Title: Dynein axonemal assembly factor 10 (dnaaf10), Xenopus laevis [Q5M7F6]

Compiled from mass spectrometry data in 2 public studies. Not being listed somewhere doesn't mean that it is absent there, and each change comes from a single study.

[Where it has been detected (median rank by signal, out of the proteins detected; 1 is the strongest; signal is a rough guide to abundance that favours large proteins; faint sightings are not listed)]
  oocytes — no. 3400 of 5100 (1 study)

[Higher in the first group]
  Xenopus laevis A6-MCI kidney epithelial cells (inducible Multicilin); dexamethasone (48 h) vs not induced: 2.8-fold (n=3)
  Xenopus laevis A6-MCI kidney epithelial cells (inducible Multicilin); dexamethasone (72 h) vs not induced: 3.3-fold (n=3)